## Mycobacterium tuberculosis ald Alanine dehydrogenase [P9WQB1]

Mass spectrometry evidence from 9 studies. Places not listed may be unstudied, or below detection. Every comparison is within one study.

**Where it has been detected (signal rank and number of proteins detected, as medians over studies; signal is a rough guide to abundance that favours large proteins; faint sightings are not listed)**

cultured cells	#490 of 2100 (9 studies, middle half 430 to 760)

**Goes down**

zinc-limited vs zinc-replete medium — Mycobacterium tuberculosis H37Rv cultures in Sauton's medium — quantified only in Zn replete (n=3)
corramycin (0.125x MIC, 5 d) vs DMSO — Mycobacterium tuberculosis H37Ra cells grown in 7H9 medium with OADC — 5.3-fold (n=4)
acid stress pH 4.5 vs pH 6.5 — cell lysate of Mycobacterium tuberculosis clinical isolate S169 cultures — 1.8-fold (n=3)